Title: CMTR1 (cap methyltransferase 1), Sus scrofa

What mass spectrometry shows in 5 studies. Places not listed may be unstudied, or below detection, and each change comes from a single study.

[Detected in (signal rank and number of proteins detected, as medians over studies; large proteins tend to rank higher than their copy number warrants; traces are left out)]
- granulosa cells	no. 600 of 3100 (1 study)
- pancreas	no. 2300 of 6000 (1 study)
- endometrium	no. 2500 of 5100 (1 study)
- longissimus dorsi muscle	no. 3300 of 5100 (1 study)
- lung	no. 4100 of 6100 (1 study)

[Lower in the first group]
- 6 months vs 0 months old, small-body Lijiang pigs [longissimus dorsi muscle of small-body Lijiang pigs]: 2-fold (n=3)